Guaiacol sulfate

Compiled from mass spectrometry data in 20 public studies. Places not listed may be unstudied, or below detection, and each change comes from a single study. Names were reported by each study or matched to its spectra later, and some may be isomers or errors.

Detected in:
- blood plasma (Homo sapiens) | 9 studies
- urine (Homo sapiens) | 2 studies
- blood plasma (Mus musculus) | 2 studies
- right ventricle (Rattus norvegicus) | 2 studies
- blood serum (Homo sapiens) | 1 study
- blood serum (Homo sapiens with Plasmodium falciparum) | 1 study
- cerebrospinal fluid (Homo sapiens) | 1 study
- blood plasma (Mus musculus with Plasmodium chabaudi) | 1 study
- blood serum (Mus musculus) | 1 study
- CD8+ T cells (Mus musculus) | 1 study
- urine (Rattus norvegicus) | 1 study
- blood plasma (Rattus norvegicus) | 1 study

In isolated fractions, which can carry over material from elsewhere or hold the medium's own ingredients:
- brain, tissue homogenate supernatant (Mus musculus with Staphylococcus aureus) | 1 study
- galea, tissue homogenate supernatant (Mus musculus with Staphylococcus aureus) | 1 study
- periprosthetic tissue, tissue homogenate supernatant (Mus musculus with Staphylococcus aureus) | 1 study

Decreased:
- blood plasma of obese adults vs blood plasma of lean adults without neuropathy; obesity without neuropathy vs lean controls: 1.5-fold (n=43)
- blood plasma of healthy adults with overweight or obesity; saline placebo infusion 4 h vs before infusion: 1.6-fold (n=10)
- blood plasma of healthy adults with overweight or obesity; high-dose glucagon vs placebo, both at 71 h of infusion: 2.1-fold (n=10)
- plasma of female NZO/HILtJ mice; Plasmodium chabaudi infection vs uninfected: 1.7-fold (n=10)
- serum of children; Plasmodium falciparum malaria vs before infection: 1.6-fold (n=99)
- periprosthetic tissue homogenate supernatant from C57BL/6J mice with S. aureus prosthetic joint infection; day 14 vs day 3 post-infection: 1.5-fold (n=5)